## HexSPB 18:1;O2

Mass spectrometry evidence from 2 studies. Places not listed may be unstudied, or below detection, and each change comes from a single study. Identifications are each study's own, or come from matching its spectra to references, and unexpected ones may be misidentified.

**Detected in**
- blood serum (Mus musculus); 1 study
- blood serum (Mus musculus with Toxoplasma gondii); 1 study
- liver (Mus musculus); 1 study